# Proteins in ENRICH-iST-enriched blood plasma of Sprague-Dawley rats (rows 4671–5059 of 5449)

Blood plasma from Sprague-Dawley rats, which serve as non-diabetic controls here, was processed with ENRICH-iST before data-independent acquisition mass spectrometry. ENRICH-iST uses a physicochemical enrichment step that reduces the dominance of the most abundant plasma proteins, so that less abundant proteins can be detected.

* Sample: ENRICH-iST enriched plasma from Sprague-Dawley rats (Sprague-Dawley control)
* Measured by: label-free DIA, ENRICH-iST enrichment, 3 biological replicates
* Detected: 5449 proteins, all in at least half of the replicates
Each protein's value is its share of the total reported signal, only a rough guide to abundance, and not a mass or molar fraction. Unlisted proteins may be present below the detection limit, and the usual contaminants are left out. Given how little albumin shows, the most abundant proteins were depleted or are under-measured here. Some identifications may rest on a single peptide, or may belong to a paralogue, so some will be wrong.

rank	symbol	protein	abundance (ppm)	found_in
4671	Upb1	Beta-ureidopropionase	2.2	2/3
4672	Rpl22l1	Ribosomal protein L22 like 1	2.2	3/3
4673	Rps6ka4	Ribosomal protein S6 kinase	2.2	2/3
4674	Cel	Bile salt-activated lipase	2.2	3/3
4675	Tfcp2	Transcription factor CP2	2.2	2/3
4676	Arhgap15	Rho GTPase-activating protein 15	2.2	3/3
4677	Cnot10	CCR4-NOT transcription complex subunit 10	2.2	3/3
4678	Rab4a	Ras-related protein Rab-4A	2.2	3/3
4679	Ddc	Aromatic-L-amino-acid decarboxylase	2.2	3/3
4680	Clip1	CAP-Gly domain-containing linker protein 1	2.2	3/3
4681	Fhip2a	FHF complex subunit HOOK interacting protein 2A	2.2	3/3
4682	Aff1	AF4/FMR2 family, member 1	2.2	3/3
4683	Mcfd2	Multiple coagulation factor deficiency protein 2 homolog	2.2	3/3
4684	Fam120b	Family with sequence similarity 120B	2.2	3/3
4685	Prpf19	Pre-mRNA-processing factor 19	2.2	3/3
4686	Dpysl3	Dihydropyrimidinase-related protein 3	2.2	3/3
4687	Stard3	StAR-related lipid transfer protein 3	2.2	3/3
4688	Ddhd2	DDHD domain containing 2	2.2	3/3
4689	Ubqln2	Ubiquilin 2	2.2	3/3
4690	Tinag	Tubulointerstitial nephritis antigen	2.2	3/3
4691	Katnbl1	Katanin regulatory subunit B1 like 1	2.2	2/3
4692	Ralgapa2	Ral GTPase-activating protein subunit alpha-2	2.2	3/3
4693	Myo9a	Unconventional myosin-IXa	2.1	3/3
4694	Kazald1	Kazal-type serine peptidase inhibitor domain 1	2.1	2/3
4695	Tpd52	Tumor protein D52	2.1	3/3
4696	Slc1a3	Excitatory amino acid transporter 1	2.1	3/3
4697	Dph2	2-(3-amino-3-carboxypropyl)histidine synthase subunit 2	2.1	3/3
4698	Hhipl1	HHIP-like 1	2.1	2/3
4699	Rnf31	RBR-type E3 ubiquitin transferase	2.1	3/3
4700	Sepsecs	O-phosphoseryl-tRNA(Sec) selenium transferase	2.1	3/3
4701	Atg2b	Autophagy related 2B	2.1	3/3
4702	Lsamp	Limbic system-associated membrane protein	2.1	3/3
4703	Dstyk	Dual serine/threonine and tyrosine protein kinase	2.1	3/3
4704	Chuk	IkappaB kinase	2.1	3/3
4705	S100a10	Protein S100-A10	2.1	3/3
4706	Tmem94	Transmembrane protein 94	2.1	3/3
4707	Top3b	DNA topoisomerase	2.1	3/3
4708	Ddah2	Putative hydrolase DDAH2	2.1	3/3
4709	A1bg	Alpha-1B-glycoprotein	2.1	3/3
4710	Q5XII8	Protein C1orf43 homolog	2.1	3/3
4711	Uck2	Uridine-cytidine kinase 2	2.1	3/3
4712	Arhgef6	Rho guanine nucleotide exchange factor 6	2.1	3/3
4713	Trim65	Tripartite motif-containing 65	2.1	3/3
4714	Jak1	Tyrosine-protein kinase	2.1	3/3
4715	St8sia3	ST8 alpha-N-acetyl-neuraminide alpha-2,8-sialyltransferase 3	2.1	3/3
4716	Madcam1	Mucosal addressin cell adhesion molecule 1	2.1	3/3
4717	Aacs	Acetoacetyl-CoA synthetase	2.1	3/3
4718	Ddx3y	RNA helicase	2.1	3/3
4719	Katna1	Katanin p60 ATPase-containing subunit A1	2.1	3/3
4720	RGD1560212	N-terminal amino-acid N(alpha)-acetyltransferase NatA	2.1	3/3
4721	Iscu	Iron-sulfur cluster assembly enzyme	2.1	2/3
4722	Camsap1	Calmodulin-regulated spectrin-associated protein 1	2.1	3/3
4723	Gemin2	Gem-associated protein 2	2.1	2/3
4724	Notch1	Neurogenic locus notch homolog protein 1	2.1	3/3
4725	Tmem132a	Transmembrane protein 132A	2.1	3/3
4726	G6pc3	Glucose-6-phosphatase 3	2.1	3/3
4727	Dcun1d3	DCN1-like protein 3	2.1	2/3
4728	Ankh	Mineralization regulator ANKH	2.1	3/3
4729	Rraga	Ras-related GTP-binding protein A	2.1	3/3
4730	Slc17a5	Sialin	2.1	3/3
4731	Gtpbp3	5-taurinomethyluridine-[tRNA] synthase subunit GTPB3, mitochondrial	2.1	3/3
4732	Npm1	Nucleophosmin	2.1	2/3
4733	Dcun1d2	Defective in cullin neddylation 1 domain containing 2	2.1	2/3
4734	Get1	Guided entry of tail-anchored proteins factor 1	2.1	3/3
4735	Dnajc7	DnaJ heat shock protein family (Hsp40) member C7	2.1	3/3
4736	Bckdk	Branched-chain alpha-ketoacid dehydrogenase kinase	2.1	3/3
4737	Ube2q2	Ubiquitin conjugating enzyme E2 Q2	2.1	3/3
4738	ENSRNOG00000070189	Ig-like domain-containing protein	2.1	3/3
4739	Fam210b	Family with sequence similarity 210, member B	2.1	3/3
4740	Slc2a6	Solute carrier family 2 member 6	2	3/3
4741	Rpl15	Large ribosomal subunit protein eL15	2	2/3
4742	Lrp11	LDL receptor related protein 11	2	3/3
4743	Upf3a	UPF3A, regulator of nonsense mediated mRNA decay	2	3/3
4744	Snrnp48	Small nuclear ribonucleoprotein U11/U12 subunit 48	2	2/3
4745	Synj1	Synaptojanin-1	2	3/3
4746	Fhip2b	FHF complex subunit HOOK interacting protein 2B	2	3/3
4747	Cbln2	Cerebellin-2	2	3/3
4748	Cnot11	CCR4-NOT transcription complex subunit 11	2	3/3
4749	Mrps15	Small ribosomal subunit protein uS15m	2	3/3
4750	Cars2	cysteine--tRNA ligase	2	3/3
4751	Pank4	4'-phosphopantetheine phosphatase	2	3/3
4752	Abhd13	Abhydrolase domain containing 13	2	3/3
4753	Eepd1	Endonuclease/exonuclease/phosphatase family domain-containing protein 1	2	2/3
4754	Spns1	Protein spinster homolog 1	2	3/3
4755	Pdcd2l	Programmed cell death 2-like	2	3/3
4756	Uprt	Uracil phosphoribosyltransferase homolog	2	3/3
4757	Clns1a	Methylosome subunit pICln	2	2/3
4758	Polr2m	DNA-directed RNA polymerase II subunit GRINL1A	2	3/3
4759	ENSRNOG00000069750	Ig-like domain-containing protein	2	2/3
4760	Csgalnact2	Hexosyltransferase	2	3/3
4761	Nap1l5	Nucleosome assembly protein 1-like 5	2	2/3
4762	Mrpl10	Large ribosomal subunit protein uL10m	2	3/3
4763	Ubr3	E3 ubiquitin-protein ligase	2	2/3
4764	Cryba1	Beta-crystallin A3	2	3/3
4765	Rmnd5a	RING-type E3 ubiquitin transferase	2	3/3
4766	Irs2	Insulin receptor substrate 2	2	3/3
4767	Dnase1l3	Deoxyribonuclease gamma	2	3/3
4768	Arsb	Arylsulfatase B	2	3/3
4769	Ndufaf2	NADH:ubiquinone oxidoreductase complex assembly factor 2	2	3/3
4770	Dgcr2	DiGeorge syndrome critical region gene 2	2	3/3
4771	Magi2	Membrane-associated guanylate kinase, WW and PDZ domain-containing protein 2	2	2/3
4772	Tlcd3a	TLC domain containing 3A	2	2/3
4773	Lama3	Laminin subunit alpha 3	2	3/3
4774	Sec24b	SEC24 homolog B, COPII coat complex component	2	3/3
4775	Podxl2	Podocalyxin-like 2	2	3/3
4776	Dhrs3	Dehydrogenase/reductase 3	2	3/3
4777	Themis2	Thymocyte selection associated family member 2	2	3/3
4778	Prrc2b	Proline-rich coiled-coil 2B	2	3/3
4779	Ndufaf3	NADH dehydrogenase [ubiquinone] 1 alpha subcomplex assembly factor 3	2	3/3
4780	Vps51	Vacuolar protein sorting-associated protein 51 homolog	2	3/3
4781	Tbc1d2	TBC1 domain family member 2A	2	3/3
4782	Fli1	Fli-1 proto-oncogene, ETS transcription factor	2	3/3
4783	Psme4	Proteasome activator subunit 4	2	3/3
4784	Hnrnph2	Heterogeneous nuclear ribonucleoprotein H2	2	3/3
4785	Sqle	Squalene monooxygenase	2	3/3
4786	Guca2a	Guanylin	2	2/3
4787	Mief1	Mitochondrial dynamics protein MID51	2	3/3
4788	Borcs6	BLOC-1-related complex subunit 6	2	3/3
4789	P33monox	Putative monooxygenase p33MONOX	2	3/3
4790	Ecm2	Extracellular matrix protein 2	2	3/3
4791	Mrps30	Mitochondrial ribosomal protein S30	2	3/3
4792	Pnpla7	Patatin-like phospholipase domain-containing protein 7	2	3/3
4793	Mrpl21	Mitochondrial ribosomal protein L21	2	3/3
4794	Galc	Galactocerebrosidase	2	3/3
4795	Mcpt10	Granzyme-like protein 2	2	3/3
4796	Dcaf11	DDB1- and CUL4-associated factor 11	2	3/3
4797	Sdhc	Succinate dehydrogenase cytochrome b560 subunit, mitochondrial	2	2/3
4798	Rbbp9	Serine hydrolase RBBP9	2	2/3
4799	Igf2r	Insulin-like growth factor 2 receptor	2	3/3
4800	Dffa	DNA fragmentation factor subunit alpha	1.9	3/3
4801	Ptdss2	Phosphatidylserine synthase 2	1.9	3/3
4802	Fscn1	Fascin	1.9	2/3
4803	Arl5a	ADP-ribosylation factor-like protein 5A	1.9	2/3
4804	Pld1	Phospholipase D1	1.9	3/3
4805	Cryz	Quinone oxidoreductase	1.9	3/3
4806	Sgsh	N-sulfoglucosamine sulfohydrolase	1.9	3/3
4807	Irf9	Interferon regulatory factor 9	1.9	3/3
4808	Ppp3cb	Serine/threonine-protein phosphatase 2B catalytic subunit beta isoform	1.9	3/3
4809	Mrpl15	39S ribosomal protein L15, mitochondrial	1.9	2/3
4810	Abcg3l2	ATP-binding cassette, subfamily G (WHITE), member 3-like 2	1.9	2/3
4811	Ptcd3	Pentatricopeptide repeat domain 3	1.9	3/3
4812	Snrpc	U1 small nuclear ribonucleoprotein C	1.9	3/3
4813	Bco1	Beta,beta-carotene 15,15'-dioxygenase	1.9	3/3
4814	Xiap	E3 ubiquitin-protein ligase XIAP	1.9	2/3
4815	Pak4	P21 (RAC1) activated kinase 4	1.9	3/3
4816	Mios	Meiosis regulator for oocyte development	1.9	3/3
4817	Uevld	UEV and lactate/malate dehyrogenase domains	1.9	3/3
4818	Cbr4	3-oxoacyl-[acyl-carrier-protein] reductase	1.9	3/3
4819	Xylt1	Xylosyltransferase 1	1.9	3/3
4820	Spint2	Serine peptidase inhibitor, Kunitz type, 2	1.9	3/3
4821	Rabl3	RAB, member of RAS oncogene family-like 3	1.9	3/3
4822	Frs2	Fibroblast growth factor receptor substrate 2	1.9	2/3
4823	Akap9	A-kinase anchoring protein 9	1.9	3/3
4824	Ccdc51	Mitochondrial potassium channel	1.9	2/3
4825	Adprs	ADP-ribosylserine hydrolase	1.9	3/3
4826	Elovl1	Elongation of very long chain fatty acids protein 1	1.9	3/3
4827	ENSRNOG00000070725	Tubulin alpha chain	1.9	3/3
4828	Ubr1	E3 ubiquitin-protein ligase	1.9	3/3
4829	Exosc9	Exosome complex component RRP45	1.9	3/3
4830	Gab1	GRB2-associated binding protein 1	1.9	3/3
4831	Pip4p1	Type 1 phosphatidylinositol 4,5-bisphosphate 4-phosphatase	1.9	3/3
4832	Smc4	Structural maintenance of chromosomes protein	1.9	3/3
4833	Ppat	Amidophosphoribosyltransferase	1.9	3/3
4834	Tusc3	Tumor suppressor candidate 3	1.9	3/3
4835	Ostm1	Osteoclastogenesis associated transmembrane protein 1	1.9	2/3
4836	Nts	Neurotensin/neuromedin N	1.9	3/3
4837	Entpd5	Ectonucleoside triphosphate diphosphohydrolase 5	1.9	3/3
4838	Kidins220	Kinase D-interacting substrate of 220 kDa	1.9	3/3
4839	Col13a1	Collagen type XIII alpha 1 chain	1.9	2/3
4840	Snrpd3	Small nuclear ribonucleoprotein Sm D3	1.9	3/3
4841	Cpped1	Serine/threonine-protein phosphatase CPPED1	1.9	2/3
4842	Gstt3	glutathione transferase	1.9	2/3
4843	Nav2	Neuron navigator 2	1.9	2/3
4844	Lmnb2	Lamin B2	1.9	3/3
4845	Srp19	Signal recognition particle 19 kDa protein	1.9	2/3
4846	Rnf10	E3 ubiquitin-protein ligase RNF10	1.9	3/3
4847	Pan2	PAN2-PAN3 deadenylation complex catalytic subunit Pan2	1.9	3/3
4848	LOC685680	Similar to TPA-induced transmembrane protein	1.8	3/3
4849	Homer1	Homer protein homolog 1	1.8	3/3
4850	ENSRNOG00000069444	Ig-like domain-containing protein	1.8	2/3
4851	ENSRNOG00000065160	Ig-like domain-containing protein	1.8	2/3
4852	Zswim8	Zinc finger, SWIM-type containing 8	1.8	3/3
4853	Adck5	AarF domain containing kinase 5	1.8	3/3
4854	Dcps	m7GpppX diphosphatase	1.8	3/3
4855	ENSRNOG00000063638	Ig-like domain-containing protein	1.8	2/3
4856	Prkar2a	cAMP-dependent protein kinase type II-alpha regulatory subunit	1.8	3/3
4857	Erh	Enhancer of rudimentary homolog	1.8	3/3
4858	Poln	DNA polymerase nu	1.8	3/3
4859	Gstt2	Glutathione S-transferase theta-2	1.8	2/3
4860	Tcap	Titin-cap	1.8	3/3
4861	Pgpep1	Pyroglutamyl-peptidase 1	1.8	3/3
4862	Mill2/Mill1	MHC class I-like protein MILL2	1.8	2/3
4863	Nmt2	Glycylpeptide N-tetradecanoyltransferase	1.8	3/3
4864	Pigs	GPI-anchor transamidase component PIGS	1.8	3/3
4865	Syngr2	Synaptogyrin-2	1.8	3/3
4866	Srxn1	sulfiredoxin	1.8	3/3
4867	Fam98a	Protein FAM98A	1.8	3/3
4868	Smg6	Telomerase-binding protein EST1A	1.8	3/3
4869	Cpeb3	Cytoplasmic polyadenylation element binding protein 3	1.8	2/3
4870	Trmt10c	tRNA methyltransferase 10 homolog C	1.8	3/3
4871	Hars2	histidine--tRNA ligase	1.8	3/3
4872	Maco1	Macoilin	1.8	3/3
4873	Mrpl38	Large ribosomal subunit protein mL38	1.8	3/3
4874	RGD1308601	RIKEN cDNA 8030462N17 gene	1.8	3/3
4875	Whamm	WASP homolog associated with actin, golgi membranes and microtubules	1.8	3/3
4876	Ca3	Carbonic anhydrase 3	1.8	3/3
4877	Trim59	Tripartite motif-containing 59	1.8	3/3
4878	Lmf1	Lipase maturation factor	1.8	2/3
4879	RT1-Bb	Rano class II histocompatibility antigen, B-1 beta chain	1.8	3/3
4880	Kyat1	Kynurenine--oxoglutarate transaminase 1	1.8	3/3
4881	Rpe	Ribulose-phosphate 3-epimerase	1.8	3/3
4882	Slc6a6	Sodium- and chloride-dependent taurine transporter	1.8	3/3
4883	Creg1	Cellular repressor of E1A-stimulated genes 1	1.8	3/3
4884	Bub3	BUB3 mitotic checkpoint protein	1.8	2/3
4885	Naip5	NLR family, apoptosis inhibitory protein 5	1.8	2/3
4886	Mrpl45	Mitochondrial ribosomal protein L45	1.8	3/3
4887	Fmnl1	Formin-like 1	1.8	3/3
4888	Uvrag	UV radiation resistance associated	1.8	3/3
4889	Q505I4	UPF0235 protein C15orf40 homolog	1.8	3/3
4890	Ltb4r	Leukotriene B4 receptor 1	1.8	2/3
4891	Pik3r2	Phosphatidylinositol 3-kinase regulatory subunit beta	1.8	3/3
4892	Ric8b	Chaperone Ric-8B	1.8	2/3
4893	Akr1e2	1,5-anhydro-D-fructose reductase	1.8	3/3
4894	Cep41	Centrosomal protein of 41 kDa	1.8	3/3
4895	Ttc36	Tetratricopeptide repeat protein 36	1.8	3/3
4896	Phaf1	Phagosome assembly factor 1	1.8	2/3
4897	Vars2	Valine--tRNA ligase, mitochondrial	1.8	2/3
4898	Mtmr6	Phosphatidylinositol-3,5-bisphosphate 3-phosphatase MTMR6	1.8	3/3
4899	Thbs3	Thrombospondin 3	1.8	3/3
4900	Hacl1	2-hydroxyacyl-CoA lyase 1	1.8	3/3
4901	Ppil3	Peptidyl-prolyl cis-trans isomerase-like 3	1.8	3/3
4902	Slc9a8	Sodium/hydrogen exchanger 8	1.8	3/3
4903	Ece1	Endothelin-converting enzyme 1	1.7	2/3
4904	Mbtps1	Membrane-bound transcription factor site-1 protease	1.7	3/3
4905	Chmp4c	Charged multivesicular body protein 4c	1.7	3/3
4906	Selenos	Selenoprotein S	1.7	3/3
4907	H1-5	Histone H1.5	1.7	3/3
4908	Abhd10	Palmitoyl-protein thioesterase ABHD10, mitochondrial	1.7	2/3
4909	Numa1	Nuclear mitotic apparatus protein 1	1.7	3/3
4910	Hspbp1	Hsp70-binding protein 1	1.7	3/3
4911	Cops7b	COP9 signalosome subunit 7B	1.7	3/3
4912	Acox2	Peroxisomal acyl-coenzyme A oxidase 2	1.7	3/3
4913	Csnk1g1	Casein kinase I isoform gamma-1	1.7	2/3
4914	Gfer	FAD-linked sulfhydryl oxidase ALR	1.7	3/3
4915	Cnot7	poly(A)-specific ribonuclease	1.7	2/3
4916	Rasa2	Ras GTPase-activating protein 2	1.7	3/3
4917	Alg9	Mannosyltransferase	1.7	3/3
4918	Rbm4b	RNA-binding protein 4B	1.7	3/3
4919	Nsun6	NOP2/Sun RNA methyltransferase 6	1.7	3/3
4920	ENSRNOG00000062609	Ig-like domain-containing protein	1.7	3/3
4921	Egflam	Pikachurin	1.7	3/3
4922	Gpc6	Glypican 6	1.7	2/3
4923	Ager	Advanced glycosylation end product-specific receptor	1.7	3/3
4924	Lrrk1	non-specific serine/threonine protein kinase	1.7	3/3
4925	Amph	Amphiphysin	1.7	3/3
4926	Dennd1c	DENN/MADD domain containing 1C	1.7	3/3
4927	Tmed3	Transmembrane emp24 domain-containing protein 3	1.7	3/3
4928	Oxa1l	OXA1L, mitochondrial inner membrane protein	1.7	2/3
4929	Zfpm1	Zinc finger protein, multitype 1	1.7	3/3
4930	Prorsd1	PrdX deacylase domain-containing protein 1	1.7	3/3
4931	Tmem68	Transmembrane protein 68	1.7	3/3
4932	Cox7a1	Cytochrome c oxidase subunit 7A1	1.7	3/3
4933	Txk	Tyrosine-protein kinase	1.7	2/3
4934	Nbr1	Next to BRCA1 gene 1 protein	1.7	3/3
4935	Stc2	Stanniocalcin-2	1.7	2/3
4936	Mospd3	Motile sperm domain containing 3	1.7	3/3
4937	Coq7	NADPH-dependent 3-demethoxyubiquinone 3-hydroxylase, mitochondrial	1.7	3/3
4938	Polr2e	DNA-directed RNA polymerases I, II, and III subunit RPABC1	1.7	3/3
4939	Gpat4	1-acylglycerol-3-phosphate O-acyltransferase 6 (Lysophosphatidic acid acyltransferase, zeta)	1.7	3/3
4940	Naaa	N-acylethanolamine-hydrolyzing acid amidase	1.7	2/3
4941	Tyw1	tRNA 4-demethylwyosine synthase (AdoMet-dependent)	1.6	3/3
4942	Nat2	Arylamine N-acetyltransferase 2	1.6	3/3
4943	Rel	REL proto-oncogene, NF-kB subunit	1.6	3/3
4944	Hsd3b7	3 beta-hydroxysteroid dehydrogenase type 7	1.6	3/3
4945	Nucks1	Nuclear ubiquitous casein and cyclin-dependent kinase substrate 1	1.6	3/3
4946	Rab22a	RAB22A, member RAS oncogene family	1.6	3/3
4947	Hnrnpa0	Heterogeneous nuclear ribonucleoprotein A0	1.6	2/3
4948	Akr1c12	Aldo-keto reductase family 1, member C13	1.6	2/3
4949	Mfsd8	Major facilitator superfamily domain containing 8	1.6	3/3
4950	Nup62cl	Nucleoporin 62 C-terminal like	1.6	3/3
4951	Sema3d	Semaphorin 3D	1.6	3/3
4952	Csnk1a1	Casein kinase I isoform alpha	1.6	2/3
4953	Bfar	Bifunctional apoptosis regulator	1.6	3/3
4954	Ormdl2	ORM1-like protein	1.6	2/3
4955	Efcab14	EF-hand calcium binding domain 14	1.6	2/3
4956	Phykpl	5-phosphohydroxy-L-lysine phospho-lyase	1.6	3/3
4957	Serinc1	Serine incorporator 1	1.6	3/3
4958	Vnn1	Vanin 1	1.6	3/3
4959	RT1-M3-1	RT1 class Ib, locus M3, gene 1	1.6	3/3
4960	Tmem140	Transmembrane protein 140	1.6	2/3
4961	Tmem11	Transmembrane protein 11, mitochondrial	1.6	3/3
4962	Map3k2	Mitogen activated protein kinase kinase kinase 2	1.6	3/3
4963	Mtx3	Metaxin	1.6	2/3
4964	Nxpe4	NXPE family member 4	1.6	3/3
4965	Nagk	N-acetyl-D-glucosamine kinase	1.6	2/3
4966	Ubl7	Ubiquitin-like 7	1.6	3/3
4967	ENSRNOG00000067246	RRM domain-containing protein	1.6	3/3
4968	Adam23	ADAM metallopeptidase domain 23	1.6	2/3
4969	ENSRNOG00000070249	Globin family profile domain-containing protein	1.6	2/3
4970	Tchh	Trichohyalin	1.6	2/3
4971	Arl10	ADP-ribosylation factor like GTPase 10	1.6	2/3
4972	Slc35b4	Solute carrier family 35 member B4	1.6	3/3
4973	Tlr13	Toll-like receptor 13	1.6	2/3
4974	Gnpat	Dihydroxyacetone phosphate acyltransferase	1.6	2/3
4975	Nono	Non-POU domain-containing octamer-binding protein	1.6	3/3
4976	Dcp2	Decapping mRNA 2	1.6	3/3
4977	Smc3	Structural maintenance of chromosomes protein 3	1.6	3/3
4978	Timm23	Mitochondrial import inner membrane translocase subunit Tim23	1.6	2/3
4979	Tnk2	Activated CDC42 kinase 1	1.6	3/3
4980	Mrpl13	Mitochondrial ribosomal protein L13	1.6	3/3
4981	Foxo3	Forkhead box O3	1.6	3/3
4982	Timm21	Mitochondrial import inner membrane translocase subunit Tim21	1.6	3/3
4983	Tmem237	Transmembrane protein 237	1.6	2/3
4984	Ubac1	Ubiquitin-associated domain-containing protein 1	1.6	3/3
4985	Ybx1	Y-box-binding protein 1	1.6	3/3
4986	Sirt3	Sirtuin 3	1.6	3/3
4987	Tsc22d3	TSC22 domain family protein 3	1.6	2/3
4988	Ankrd17	Ankyrin repeat domain 17	1.6	3/3
4989	Tpmt	Thiopurine S-methyltransferase	1.6	3/3
4990	Sigmar1	Sigma non-opioid intracellular receptor 1	1.6	2/3
4991	Gcnt4	Glucosaminyl (N-acetyl) transferase 4	1.6	3/3
4992	Resp18	Regulated endocrine-specific protein 18	1.6	3/3
4993	Tbc1d2b	TBC1 domain family, member 2B	1.6	3/3
4994	Ly6g6c	Lymphocyte antigen 6 family member G6C	1.6	2/3
4995	Ptprk	Receptor-type tyrosine-protein phosphatase kappa	1.6	3/3
4996	AABR07044397.1	Ig-like domain-containing protein	1.5	3/3
4997	Smpdl3a	Cyclic GMP-AMP phosphodiesterase SMPDL3A	1.5	2/3
4998	Dcaf8	DDB1- and CUL4-associated factor 8	1.5	3/3
4999	Cul4a	Cullin 4A	1.5	3/3
5000	Afg3l1	AFG3(ATPase family gene 3)-like 1 (S. cerevisiae)	1.5	3/3
5001	Ankzf1	tRNA endonuclease ANKZF1	1.5	3/3
5002	Exosc6	Exosome component 6	1.5	3/3
5003	Hnrnpm	Heterogeneous nuclear ribonucleoprotein M	1.5	3/3
5004	Hdgf	Hepatoma-derived growth factor	1.5	3/3
5005	Tiprl	TIP41-like protein	1.5	2/3
5006	Nae1	NEDD8-activating enzyme E1 regulatory subunit	1.5	3/3
5007	Tmbim1	Transmembrane BAX inhibitor motif containing 1	1.5	3/3
5008	Q5M888	UPF0415 protein C7orf25 homolog	1.5	2/3
5009	Api5	Apoptosis inhibitor 5	1.5	3/3
5010	Ces2j	Carboxylic ester hydrolase	1.5	2/3
5011	Pigt	Phosphatidylinositol glycan anchor biosynthesis, class T	1.5	3/3
5012	Rogdi	Protein rogdi homolog	1.5	3/3
5013	Cxcl5	C-X-C motif chemokine 5	1.5	3/3
5014	Glce	heparosan-N-sulfate-glucuronate 5-epimerase	1.5	3/3
5015	Snrpa	U1 small nuclear ribonucleoprotein A	1.5	3/3
5016	Mr1	Major histocompatibility complex class I-related protein 1	1.5	3/3
5017	Aars2	Alanine--tRNA ligase, mitochondrial	1.5	3/3
5018	Megf6	Multiple epidermal growth factor-like domains protein 6	1.5	2/3
5019	Atp6v1d	V-type proton ATPase subunit D	1.5	3/3
5020	Mamdc2	MAM domain containing 2	1.5	3/3
5021	Reck	Reversion-inducing-cysteine-rich protein with kazal motifs	1.5	2/3
5022	Lamtor4	Ragulator complex protein LAMTOR4	1.5	3/3
5023	Tamm41	Phosphatidate cytidylyltransferase, mitochondrial	1.5	2/3
5024	Isg15	ISG15 ubiquitin-like modifier	1.5	3/3
5025	Pex11b	Peroxisomal biogenesis factor 11 beta	1.5	3/3
5026	Mrpl44	Mitochondrial ribosomal protein L44	1.5	3/3
5027	Cd200	OX-2 membrane glycoprotein	1.5	3/3
5028	Mif4gd	MIF4G domain-containing protein	1.5	3/3
5029	Crtc1	CREB-regulated transcription coactivator 1	1.5	3/3
5030	Dpy19l3	Dpy-19 like C-mannosyltransferase 3	1.5	2/3
5031	Pik3r6	Phosphoinositide-3-kinase, regulatory subunit 6	1.5	3/3
5032	Traf7	TNF receptor associated factor 7	1.5	3/3
5033	Sh3gl3	Endophilin-A3	1.5	2/3
5034	Slc37a1	Solute carrier family 37 (Glycerol-3-phosphate transporter), member 1	1.5	2/3
5035	Dhx15	RNA helicase	1.5	2/3
5036	Tssc4	U5 small nuclear ribonucleoprotein TSSC4	1.5	2/3
5037	Mcl1	Induced myeloid leukemia cell differentiation protein Mcl-1 homolog	1.5	2/3
5038	Parp10	Poly [ADP-ribose] polymerase	1.4	3/3
5039	Ptprn	Receptor-type tyrosine-protein phosphatase-like N	1.4	3/3
5040	B0BNC9	Quinone oxidoreductase-like protein 2	1.4	3/3
5041	Tspan2	Tetraspanin-2	1.4	3/3
5042	Coq2	4-hydroxybenzoate polyprenyltransferase, mitochondrial	1.4	2/3
5043	Dnajc6	DnaJ heat shock protein family (Hsp40) member C6	1.4	2/3
5044	Cmc1	COX assembly mitochondrial protein	1.4	3/3
5045	Igsf8	Immunoglobulin superfamily, member 8	1.4	3/3
5046	Cacna2d1	Voltage-dependent calcium channel subunit alpha-2/delta-1	1.4	2/3
5047	Rnf123	E3 ubiquitin-protein ligase RNF123	1.4	2/3
5048	Chsy3	Hexosyltransferase	1.4	3/3
5049	Alg1	ALG1, chitobiosyldiphosphodolichol beta-mannosyltransferase	1.4	2/3
5050	Mul1	RING-type E3 ubiquitin transferase	1.4	3/3
5051	Myo1b	Unconventional myosin-Ib	1.4	3/3
5052	Tpp1	Tripeptidyl-peptidase 1	1.4	3/3
5053	Smc2	Structural maintenance of chromosomes protein	1.4	2/3
5054	Vwce	von Willebrand factor C and EGF domains	1.4	2/3
5055	Samhd1	Deoxynucleoside triphosphate triphosphohydrolase SAMHD1	1.4	3/3
5056	Mrpl11	Large ribosomal subunit protein uL11m	1.4	2/3
5057	Tns2	Tensin 2	1.4	3/3
5058	Atp7a	Copper-transporting ATPase 1	1.4	3/3
5059	Ncl	Nucleolin	1.4	3/3